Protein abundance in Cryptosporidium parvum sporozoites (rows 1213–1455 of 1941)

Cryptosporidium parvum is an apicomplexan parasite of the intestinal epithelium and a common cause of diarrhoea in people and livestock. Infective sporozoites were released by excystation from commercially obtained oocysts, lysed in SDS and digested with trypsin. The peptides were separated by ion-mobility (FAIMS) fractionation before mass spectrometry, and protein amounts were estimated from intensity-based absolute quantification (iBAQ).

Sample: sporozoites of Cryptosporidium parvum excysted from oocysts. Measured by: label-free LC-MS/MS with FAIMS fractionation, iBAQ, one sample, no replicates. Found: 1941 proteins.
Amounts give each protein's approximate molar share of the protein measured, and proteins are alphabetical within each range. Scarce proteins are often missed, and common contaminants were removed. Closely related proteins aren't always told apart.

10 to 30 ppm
{"Symbol": "cgd1_1710", "Protein name": "Phosphoglycerate mutase"}
{"Symbol": "cgd1_2560", "Protein name": "Tom40p like translocase"}
{"Symbol": "cgd1_2770", "Protein name": "DNA-directed RNA polymerase subunit beta"}
{"Symbol": "cgd2_30", "Protein name": "Cysteine desulfurase/selenocysteine lyase-like PLP dependent transferase superfamily protein"}
{"Symbol": "cgd4_2140", "Protein name": "Uncharacterized protein"}
{"Symbol": "cgd5_1490", "Protein name": "Large cysteine rich protein"}
{"Symbol": "cgd5_2060", "Protein name": "Uncharacterized protein"}
{"Symbol": "cgd5_320", "Protein name": "Carboxylesterase, lysophospholipase, signal peptide"}
{"Symbol": "cgd5_90", "Protein name": "Uncharacterized protein"}
{"Symbol": "cgd6_110", "Protein name": "Conserved protein with signal peptide and transmembrane domain or GPI anchor signal near C-terminus"}
{"Symbol": "cgd6_1910", "Protein name": "Inhibitor_I42 domain-containing protein"}
{"Symbol": "cgd6_3440", "Protein name": "Uncharacterized protein"}
{"Symbol": "cgd6_3810", "Protein name": "Cleavage and polyadenylation specificity factor subunit 5"}
{"Symbol": "cgd6_710", "Protein name": "Protein with signal peptide plus Thr stretch, possible mucin"}
{"Symbol": "cgd7_2850", "Protein name": "Cathepsin like thiol protease possibly membrane associated"}
{"Symbol": "cgd7_4830", "Protein name": "Mechanosensitive ion channel protein"}
{"Symbol": "cgd8_4080", "Protein name": "WD-repeat protein"}
{"Symbol": "cgd8_780", "Protein name": "F11M21.28-like protein with 3 CCCH RNA binding domains involved in RNA metabolism"}
{"Symbol": "CPATCC_0002410", "Protein name": "Bromodomain/HAS/DEXDc/SNF2 domain containing protein"}
{"Symbol": "CPATCC_0037920", "Protein name": "Uncharacterized protein"}

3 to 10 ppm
{"Gene": "cgd1_1210", "Name": "Uncharacterized protein"}
{"Gene": "cgd1_1240", "Name": "Sec14 domain containing protein"}
{"Gene": "cgd1_1450", "Name": "Predicted secreted protein, signal peptide"}
{"Gene": "cgd1_1810", "Name": "Uncharacterized protein"}
{"Gene": "cgd1_2450", "Name": "ELP3 like acetyltransferase involved in transcription"}
{"Gene": "cgd1_2920", "Name": "Golgi transport SNARE BOS1 secretory pathway protein, possible transmembrane or GPI anchor at C-terminus"}
{"Gene": "cgd1_3160", "Name": "mRNA 3 end processing protein RNA14, HAT repeats"}
{"Gene": "cgd1_3400", "Name": "Uncharacterized protein"}
{"Gene": "cgd1_370", "Name": "Carboxypeptidase probably secreted, signal peptide"}
{"Gene": "cgd1_3840", "Name": "Insulinase-like peptidase, telomeric protein"}
{"Gene": "cgd1_3850", "Name": "Signal peptide, possible 4-5x transmembrane domain, SKSR family paralog, telomeric protein"}
{"Gene": "cgd2_1200", "Name": "Steroid reductase like intregral membrane protein with 4x transmembrane domains and an ubiquitin domain at its N-terminus"}
{"Gene": "cgd2_1300", "Name": "Calcium/calmodulin dependent protein kinase with a kinase domain and 4 calmodulin like EF hands"}
{"Gene": "cgd2_1430", "Name": "Dynactin subunit p62, putative"}
{"Gene": "cgd2_1520", "Name": "Magnesium transporter"}
{"Gene": "cgd2_1640", "Name": "Serine/threonine-protein phosphatase"}
{"Gene": "cgd2_1680", "Name": "ING domain-containing protein"}
{"Gene": "cgd2_2140", "Name": "Uncharacterized protein"}
{"Gene": "cgd2_2160", "Name": "ER membrane protein complex subunit 1"}
{"Gene": "cgd2_260", "Name": "Uncharacterized protein"}
{"Gene": "cgd2_3250", "Name": "3x TPR domain-containing protein"}
{"Gene": "cgd2_3300", "Name": "RMI1_N domain-containing protein"}
{"Gene": "cgd2_3360", "Name": "Uncharacterized protein"}
{"Gene": "cgd2_3380", "Name": "Uncharacterized protein"}
{"Gene": "cgd2_340", "Name": "Signal peptide, large protein"}
{"Gene": "cgd2_3510", "Name": "Cus1p U2 snRNP protein"}
{"Gene": "cgd2_3710", "Name": "Pfa MAL6P1.309 like protein"}
{"Gene": "cgd2_4020", "Name": "Uncharact"}
{"Gene": "cgd2_660", "Name": "Uncharacterized protein"}
{"Gene": "cgd3_100", "Name": "Uncharacterized protein"}
{"Gene": "cgd3_1260", "Name": "RING domain protein"}
{"Gene": "cgd3_1310", "Name": "UBX domain-containing protein"}
{"Gene": "cgd3_160", "Name": "Uncharacterized protein"}
{"Gene": "cgd3_1620", "Name": "Uncharacterized protein"}
{"Gene": "cgd3_1740", "Name": "Uncharacterized protein"}
{"Gene": "cgd3_1750", "Name": "Signal peptide containing protein"}
{"Gene": "cgd3_1790", "Name": "Importin N-terminal domain-containing protein"}
{"Gene": "cgd3_180", "Name": "Domain KOG1666, V-SNARE (Intracellular trafficking, secretion, and vesicular transport)"}
{"Gene": "cgd3_2050", "Name": "Putative prolyl 4-hydroxylase alpha subunit homolog, 2-oxoglutarate-dependent dioxygenase"}
{"Gene": "cgd3_2060", "Name": "RING-type E3 ubiquitin transferase"}
{"Gene": "cgd3_2070", "Name": "Uncharacterized protein"}
{"Gene": "cgd3_2190", "Name": "Ubiquitin domain containing protein with a UBA domain at the C-terminus"}
{"Gene": "cgd3_2550", "Name": "TFIIS-type domain-containing protein"}
{"Gene": "cgd3_3100", "Name": "12 transmembrane domain protein MFS family sugar transporter"}
{"Gene": "cgd3_3190", "Name": "GCN5 like acetylase + bromodomain"}
{"Gene": "cgd3_3410", "Name": "Uncharacterized protein"}
{"Gene": "cgd3_3460", "Name": "RING-type domain-containing protein"}
{"Gene": "cgd3_3670", "Name": "Casein kinase II subunit beta"}
{"Gene": "cgd3_4330", "Name": "Dbr1p-like RNA lariat debranching enzyme"}
{"Gene": "cgd3_710", "Name": "Uncharacterized protein"}
{"Gene": "cgd3_840", "Name": "RSC6/BAF60A ortholog with a SWIB domain"}
{"Gene": "cgd4_1520", "Name": "Brx1p nucleolar protein required for biogenesis of the 60S ribosomal subunit"}
{"Gene": "cgd4_1790", "Name": "Uncharacterized protein"}
{"Gene": "cgd4_1920", "Name": "Endo/exonuclease/phosphatase domain-containing protein"}
{"Gene": "cgd4_2090", "Name": "SET domain protein"}
{"Gene": "cgd4_2280", "Name": "Uncharacterized protein"}
{"Gene": "cgd4_2800", "Name": "LITAF domain-containing protein"}
{"Gene": "cgd4_2840", "Name": "Mra1/NEP1 like protein, involved in pre-rRNA processing, adjacent genes putative paralogs"}
{"Gene": "cgd4_3250", "Name": "tRNA (guanine(26)-N(2))-dimethyltransferase"}
{"Gene": "cgd4_3310", "Name": "Phosphoacetylglucosamine mutase"}
{"Gene": "cgd4_3810", "Name": "Transcription initiation factor IIE subunit alpha"}
{"Gene": "cgd4_4480", "Name": "Putative secreted, membrane-associated protein"}
{"Gene": "cgd4_460", "Name": "Nup54 domain-containing protein"}
{"Gene": "cgd4_800", "Name": "Yip1p like integral membrane protein"}
{"Gene": "cgd4_810", "Name": "UDP-N-acetylglucosamine pyrophosphorylase"}
{"Gene": "cgd4_880", "Name": "ADA2 ortholog with a ZZ finger, SANT domain and a SWIRM domain"}
{"Gene": "cgd4_920", "Name": "Uncharacterized protein"}
{"Gene": "cgd5_1110", "Name": "C2H2 finger domain containing protein"}
{"Gene": "cgd5_1240", "Name": "Tsr1p GTpase, multitransmembrane region protein"}
{"Gene": "cgd5_1310", "Name": "Conserved protein with possible signal peptide and ER retention motif possible ER protein"}
{"Gene": "cgd5_1450", "Name": "Uncharacterized protein"}
{"Gene": "cgd5_1590", "Name": "Uncharacterized protein"}
{"Gene": "cgd5_160", "Name": "Uncharacterized protein"}
{"Gene": "cgd5_170", "Name": "Uncharacterized protein"}
{"Gene": "cgd5_210", "Name": "Uncharacterized protein"}
{"Gene": "cgd5_220", "Name": "Uncharacterized protein"}
{"Gene": "cgd5_2380", "Name": "Unchacterized apicomplexan-specific serine rich low complexity protein"}
{"Gene": "cgd5_2470", "Name": "tRNA (adenine(58)-N(1))-methyltransferase"}
{"Gene": "cgd5_2580", "Name": "C2H2-type domain-containing protein"}
{"Gene": "cgd5_2880", "Name": "C1p1p GTpase. Pre-mRNA cleavaage complex protein"}
{"Gene": "cgd5_3420", "Name": "TRAP-C2 extracellular protein"}
{"Gene": "cgd5_3430", "Name": "DNAj protein with possible transmembrane domain within C-terminal region"}
{"Gene": "cgd5_3980", "Name": "Uncharacterized protein"}
{"Gene": "cgd5_4350", "Name": "Uncharacterized protein"}
{"Gene": "cgd5_480", "Name": "RPN13_C domain-containing protein"}
{"Gene": "cgd5_640", "Name": "Articulin family protein"}
{"Gene": "cgd5_900", "Name": "MRP like MinD family ATpase"}
{"Gene": "cgd6_1480", "Name": "CCZ1/INTU/HSP4 first Longin domain-containing protein"}
{"Gene": "cgd6_1550", "Name": "Uncharacterized protein"}
{"Gene": "cgd6_1730", "Name": "Cleavage and polyadenylation specificity factor 4-like 3x Zn C3H1 domains"}
{"Gene": "cgd6_180", "Name": "Uncharacterized protein"}
{"Gene": "cgd6_1960", "Name": "Membrane-associated protein with a family 1 glycosyltransferase domain and a ricin domain with 3 transmembraned domains near C-terminus"}
{"Gene": "cgd6_2040", "Name": "Dolichyl-diphosphooligosaccharide--protein glycotransferase"}
{"Gene": "cgd6_2380", "Name": "GTP--RNA guanylyltransferase"}
{"Gene": "cgd6_2400", "Name": "PHF5-like protein"}
{"Gene": "cgd6_2470", "Name": "Sulfh"}
{"Gene": "cgd6_2920", "Name": "Uncharacterized protein"}
{"Gene": "cgd6_3370", "Name": "Microtubule-associated protein"}
{"Gene": "cgd6_3420", "Name": "eIF-2B GDP-GTP exchange factor subunit epsilon"}
{"Gene": "cgd6_3520", "Name": "Uncharacterized protein"}
{"Gene": "cgd6_3690", "Name": "Putative pfal-like protein"}
{"Gene": "cgd6_3760", "Name": "GYF domain-containing protein"}
{"Gene": "cgd6_3840", "Name": "SET domain containing protein"}
{"Gene": "cgd6_3900", "Name": "Uncharacterized protein"}
{"Gene": "cgd6_400", "Name": "Pre-mRNA polyadenylation factor"}
{"Gene": "cgd6_4200", "Name": "Serine/threonine-protein phosphatase"}
{"Gene": "cgd6_4910", "Name": "F11M21.28-like protein with 3 CCCH RNA binding domains, involved in RNA metabolism"}
{"Gene": "cgd6_5380", "Name": "Uncharacterized protein"}
{"Gene": "cgd6_980", "Name": "SET domain containing protein"}
{"Gene": "cgd6_990", "Name": "RRM domain containing protein"}
{"Gene": "cgd7_1110", "Name": "Shares a domain with the CWFL/SRm300 family RNA binding proteins"}
{"Gene": "cgd7_1220", "Name": "Uncharacterized protein"}
{"Gene": "cgd7_1230", "Name": "Uncharacterized protein"}
{"Gene": "cgd7_1300", "Name": "Uncharacterized protein"}
{"Gene": "cgd7_1410", "Name": "AAA domain containing protein"}
{"Gene": "cgd7_1820", "Name": "Trafficking protein particle complex subunit"}
{"Gene": "cgd7_2150", "Name": "Transmembrane protein, putative"}
{"Gene": "cgd7_2190", "Name": "Guanyla"}
{"Gene": "cgd7_2340", "Name": "Large secreted protein, signal peptide"}
{"Gene": "cgd7_2600", "Name": "Low complexity protein, putative"}
{"Gene": "cgd7_2610", "Name": "POZ+kelch domain protein with kelch repeats at the C-terminus"}
{"Gene": "cgd7_2620", "Name": "ClpB ATpase (Bacterial), signal peptide"}
{"Gene": "cgd7_2970", "Name": "Trans"}
{"Gene": "cgd7_3190", "Name": "Protein with 3 CCCH domains"}
{"Gene": "cgd7_3220", "Name": "t-SNARE coiled-coil homology domain-containing protein"}
{"Gene": "cgd7_340", "Name": "GRASP55_65 domain-containing protein"}
{"Gene": "cgd7_3740", "Name": "Apicomplexan P36 family of proteins, appears to be a divergent HAD family phosphatase"}
{"Gene": "cgd7_3850", "Name": "Uncharacterized protein"}
{"Gene": "cgd7_4440", "Name": "Family 2 glycosyl transferase, possible"}
{"Gene": "cgd7_4570", "Name": "DID domain proteins (DID4/DID2 family)"}
{"Gene": "cgd7_890", "Name": "Uncharacterized protein"}
{"Gene": "cgd8_1430", "Name": "Protein phosphatase"}
{"Gene": "cgd8_1860", "Name": "LisH domain at N + WD40 repeats"}
{"Gene": "cgd8_190", "Name": "Mak5 pre-mRNA splicing RNA SFII helicase"}
{"Gene": "cgd8_2000", "Name": "RNA cytidine acetyltransferase"}
{"Gene": "cgd8_210", "Name": "Transcription factor TFIID, TBP"}
{"Gene": "cgd8_2520", "Name": "Mtr4p like SKI family SFII helicase"}
{"Gene": "cgd8_2770", "Name": "SNF2L ortholog with a SWI/SNF2 like ATpase and a Myb domain"}
{"Gene": "cgd8_2880", "Name": "Possible apicomplexan conserved motif"}
{"Gene": "cgd8_30", "Name": "Signal peptide, predicted secreted protein of cryptosprodidium-specific SKSR gene family"}
{"Gene": "cgd8_3140", "Name": "Cytosolic Fe-S cluster assembly factor NUBP1 homolog"}
{"Gene": "cgd8_3540", "Name": "Predicted secreted protein"}
{"Gene": "cgd8_3700", "Name": "Uncharacterized protein"}
{"Gene": "cgd8_3760", "Name": "Predicted membrane associated protein, signal peptide, transmembrane domain near C"}
{"Gene": "cgd8_3940", "Name": "Translation initiation factor eIF2B subunit gamma"}
{"Gene": "cgd8_4140", "Name": "ELM2 domain-containing protein"}
{"Gene": "cgd8_4240", "Name": "Possible spliceosome factor"}
{"Gene": "cgd8_4940", "Name": "Trehalose-6-phosphate synthase of likely plant origin"}
{"Gene": "cgd8_5220", "Name": "Signal peptide, 4+ transmembrane domains"}
{"Gene": "cgd8_5340", "Name": "Coiled coil protein"}
{"Gene": "cgd8_80", "Name": "10 transmembrane domain, possible aa transporter"}
{"Gene": "CPATCC_0001510", "Name": "G-protein beta WD-40 repeat"}
{"Gene": "CPATCC_0001610", "Name": "Zinc finger C2H2-type"}
{"Gene": "CPATCC_0002250", "Name": "CID domain-containing protein"}
{"Gene": "CPATCC_0003630", "Name": "Protein arginine N-methyltransferase"}
{"Gene": "CPATCC_0003650", "Name": "Importin beta like ARM repeat alpha superhelix"}
{"Gene": "CPATCC_0003880", "Name": "RNA 3-Terminal Phosphate Cyclase-like protein"}
{"Gene": "CPATCC_0004070", "Name": "Ubiquitin-conjugating enzyme E2"}
{"Gene": "CPATCC_0004770", "Name": "Hypothetical apicomplexan conserved protein with possible transmembrane region near the C-terminus"}
{"Gene": "CPATCC_0005130", "Name": "rRNA-processing protein Fcf1/Utp23"}
{"Gene": "CPATCC_0005900", "Name": "WD40-repeat-containing protein"}
{"Gene": "CPATCC_0006660", "Name": "N-terminal acetyltransferase A auxiliary subunit with TPR repeat"}
{"Gene": "CPATCC_0007320", "Name": "unspecified product"}
{"Gene": "CPATCC_0007410", "Name": "Uncharacterized protein"}
{"Gene": "CPATCC_0009350", "Name": "Uncharacterized protein"}
{"Gene": "CPATCC_0009990", "Name": "Glycosyltransferase 2-like"}
{"Gene": "CPATCC_0010120", "Name": "Prohibitin"}
{"Gene": "CPATCC_0011200", "Name": "Lysine methyltransferase"}
{"Gene": "CPATCC_0011560", "Name": "Histone deacetylase"}
{"Gene": "CPATCC_0011580", "Name": "Leucine rich repeat (LRR) protein"}
{"Gene": "CPATCC_0011810", "Name": "PH domain containing protein"}
{"Gene": "CPATCC_0012170", "Name": "P-type ATPase A domain containing protein"}
{"Gene": "CPATCC_0012300", "Name": "Thioredoxin"}
{"Gene": "CPATCC_0012900", "Name": "Cdc2-related protein kinase,putative"}
{"Gene": "CPATCC_0013460", "Name": "Ribonucleotide reductase"}
{"Gene": "CPATCC_0013910", "Name": "DNA topoisomerase"}
{"Gene": "CPATCC_0014190", "Name": "DNAJ protein-like"}
{"Gene": "CPATCC_0014970", "Name": "Serine/threonine-protein kinase"}
{"Gene": "CPATCC_0015030", "Name": "Uncharacterized protein"}
{"Gene": "CPATCC_0015770", "Name": "EF-hand domain containing protein"}
{"Gene": "CPATCC_0016350", "Name": "Uncharacterized protein"}
{"Gene": "CPATCC_0016750", "Name": "M-phase phosphoprotein 6"}
{"Gene": "CPATCC_0016910", "Name": "Uncharacterized protein"}
{"Gene": "CPATCC_0017260", "Name": "Pre-mRNA splicing protein Prp31-like protein"}
{"Gene": "CPATCC_0017630", "Name": "Helicase/SANT-associated domain containing protein"}
{"Gene": "CPATCC_0018240", "Name": "WD40 repeat containing protein that has a transmembrane region at the C-terminus"}
{"Gene": "CPATCC_0018850", "Name": "BCNT-C domain-containing protein"}
{"Gene": "CPATCC_0019170", "Name": "RNA recognition motif/WW domain containing protein"}
{"Gene": "CPATCC_0020120", "Name": "unspecified product"}
{"Gene": "CPATCC_0020890", "Name": "RNA helicase"}
{"Gene": "CPATCC_0021920", "Name": "Pre-mRNA splicing factor component Cdc5p/Cef1with SANT/Myb domain"}
{"Gene": "CPATCC_0022520", "Name": "DNA-directed RNA polymerase subunit"}
{"Gene": "CPATCC_0022890", "Name": "Phospholipid/glycerol acyltransferase"}
{"Gene": "CPATCC_0023000", "Name": "RNA recognition motif domain containing protein"}
{"Gene": "CPATCC_0023410", "Name": "CW-type domain-containing protein"}
{"Gene": "CPATCC_0023500", "Name": "Uncharacterized protein"}
{"Gene": "CPATCC_0024280", "Name": "unspecified product"}
{"Gene": "CPATCC_0024530", "Name": "Uncharacterized protein"}
{"Gene": "CPATCC_0024970", "Name": "Thymidine kinase"}
{"Gene": "CPATCC_0025240", "Name": "unspecified product"}
{"Gene": "CPATCC_0025810", "Name": "Thymidylate kinase"}
{"Gene": "CPATCC_0026000", "Name": "Glycosyl transferase,family 8"}
{"Gene": "CPATCC_0028080", "Name": "RNA methyltransferase TrmA-like protein"}
{"Gene": "CPATCC_0029920", "Name": "Peptidase M16(Insulinase)"}
{"Gene": "CPATCC_0030270", "Name": "Nucleotide-sugar transporter"}
{"Gene": "CPATCC_0030290", "Name": "tRNA/rRNA methyltransferase-like protein"}
{"Gene": "CPATCC_0031110", "Name": "Serine/threonine-protein phosphatase"}
{"Gene": "CPATCC_0031310", "Name": "C-type lectin containing protein"}
{"Gene": "CPATCC_0031950", "Name": "Peptidase S54 rhomboid domain containing protein"}
{"Gene": "CPATCC_0032310", "Name": "Methyltransferase domain containing protein"}
{"Gene": "CPATCC_0032840", "Name": "RNA recognition motif domain containing protein"}
{"Gene": "CPATCC_0032970", "Name": "Uncharacterized protein"}
{"Gene": "CPATCC_0033310", "Name": "DEAD/DEAH box helicase with DBP10CT (NUC160) domain"}
{"Gene": "CPATCC_0033490", "Name": "unspecified product"}
{"Gene": "CPATCC_0034610", "Name": "BTB/POZ domain/Kelch motif/Galactose oxidase central domain containing protein"}
{"Gene": "CPATCC_0035710", "Name": "Uncharacterized protein"}
{"Gene": "CPATCC_0035810", "Name": "Forkhead-associated (FHA) domain containing protein"}
{"Gene": "CPATCC_0035820", "Name": "F-actin-capping protein subunit beta"}
{"Gene": "CPATCC_0036910", "Name": "YrdC-like/ Putative GTP-binding controlling metal-binding domain containing protein"}
{"Gene": "CPATCC_0038080", "Name": "PPPDE peptidase/PUB domain containing protein"}
{"Gene": "CPATCC_0038910", "Name": "Uncharacterized protein"}
{"Gene": "CPATCC_0038960", "Name": "Signal peptidase I"}
{"Gene": "CPATCC_0038970", "Name": "emp24/gp25L/p24 family/GOLD domain containing protein"}